GGA1 ADP-ribosylation factor-binding protein GGA1, Saccharomyces cerevisiae

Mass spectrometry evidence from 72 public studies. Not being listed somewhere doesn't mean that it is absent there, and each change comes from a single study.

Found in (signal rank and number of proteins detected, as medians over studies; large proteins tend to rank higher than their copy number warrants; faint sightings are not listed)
- meiotic cells: no. 910 of 2600 (1 study)
- colonies: no. 1000 of 2500 (1 study)
- cultured cells: no. 1400 of 3300 (64 studies, middle half 1100 to 1800)

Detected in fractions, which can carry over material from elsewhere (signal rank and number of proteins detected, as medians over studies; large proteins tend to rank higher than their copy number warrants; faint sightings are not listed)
- cultured cells, chromatin: no. 640 of 4600 (1 study)
- cultured cells, crude membranes: no. 910 of 3500 (1 study)

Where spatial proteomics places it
- golgi apparatus: yeast cells
- Golgi apparatus: yeast cells

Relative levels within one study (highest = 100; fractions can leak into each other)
- fractions of cultured cells: 50 kDa filter retentate 100, 30 kDa filter retentate 46, 100 kDa filter retentate 15

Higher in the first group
- tunicamycin (4 h) vs untreated, in wild-type Saccharomyces cerevisiae cells grown in SCD medium: 3.8-fold (n=4)
- rpn4 deletion vs wild type, both untreated, in wild-type Saccharomyces cerevisiae cells grown in SCD medium: 1.8-fold (n=4)
- tunicamycin (4 h) vs untreated, in rpn4 deletion cells, in wild-type Saccharomyces cerevisiae cells grown in SCD medium: 2.2-fold (n=4)
- nitrogen limitation (C/N 50) vs carbon limitation, in Saccharomyces cerevisiae chemostat cultures at dilution rate 0.2 per hour: 1.3-fold (n=2)
- ups1Δ vs wild type, in Saccharomyces cerevisiae cells grown in synthetic complete glucose medium: 1.8-fold (n=4)
- Zeocin vs untreated, in wild-type cells, in chromatin fraction of alpha-factor G1-arrested Saccharomyces cerevisiae cells: 1.4-fold (n=3)
- 37 °C for 60 min vs 25 °C, Hsf1-depleted Msn2/4-deleted cells, in Saccharomyces cerevisiae cells: quantified only in Mutant pellet 37C (n=3)
- Hsf1 depletion with Msn2/Msn4 deletion vs wild type, at 37 °C for 60 min, in Saccharomyces cerevisiae cells: 4.9-fold (n=3)
- 42 °C for 30 min vs 25 °C, control strain, in Saccharomyces cerevisiae anchor-away strain cells: 5.6-fold (n=3)
- 42 °C for 30 min vs 25 °C, Hsf1-depleted Msn2/4-deleted cells, in Saccharomyces cerevisiae anchor-away strain cells: 7.9-fold (n=3)
- 2 h glycerol at 37°C vs glucose, wild type, in Saccharomyces cerevisiae BY4741 cells: 1.6-fold (n=4)
- 8 mM DTT (2 h) vs untreated, in whole-cell homogenate of Saccharomyces cerevisiae (strain SSY122) cells grown in SCD medium: 6.3-fold (n=3)
- 2 ug/ml tunicamycin (3 h) vs untreated, in whole-cell homogenate of Saccharomyces cerevisiae (strain SSY122) cells grown in SCD medium: 6.7-fold (n=3)
- ethanol vs glucose as carbon source, wild type, in Saccharomyces cerevisiae cells: 4.1-fold (n=4)

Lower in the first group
- Hsf1 depletion with Msn2/Msn4 deletion vs wild type, at 42 °C for 60 min, in Saccharomyces cerevisiae cells: quantified only in WT soluble 42C (n=3)
- 2 h recovery vs YPE growth, wild type, in Saccharomyces cerevisiae cells: 1.9-fold (n=3)
- spe1 deletion vs wild type, both under 6 h nitrogen starvation, in Saccharomyces cerevisiae BY4741 yeast cells: 1.6-fold (n=4)

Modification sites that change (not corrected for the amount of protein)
- S374 phosphorylation (Q06336): rim15 deletion vs wild type, both treated with rapamycin for 1 h, in Saccharomyces cerevisiae cells grown in synthetic dextrose complete medium: 2.7-fold lower (n=3)
- S375 phosphorylation (Q06336): rim15 deletion vs wild type, both treated with rapamycin for 1 h, in Saccharomyces cerevisiae cells grown in synthetic dextrose complete medium: 2.6-fold lower (n=3)
- S375 phosphorylation (Q06336): starvation vs exponential growth, in Saccharomyces cerevisiae BY4741 cells: 5-fold lower (n=2)
- S378 phosphorylation (Q06336): starvation vs exponential growth, in Saccharomyces cerevisiae BY4741 cells: 4.3-fold lower (n=2)
- S394 phosphorylation (Q06336): nitrogen starvation vs exponential growth, wild type, in Saccharomyces cerevisiae wild-type cells grown in synthetic dextrose complete medium: 1.8-fold higher (n=6)
- S406 phosphorylation (Q06336): rapamycin for 1 h vs untreated, in npr1 deletion cells, in Saccharomyces cerevisiae cells grown in synthetic dextrose complete medium: 1.8-fold higher (n=3)
- T348 phosphorylation (Q06336): nitrogen starvation vs exponential growth, wild type, in Saccharomyces cerevisiae wild-type cells grown in synthetic dextrose complete medium: 1.5-fold higher (n=6)
- T348 phosphorylation (Q06336): starvation vs exponential growth, in Saccharomyces cerevisiae BY4741 cells: 5.3-fold higher (n=2)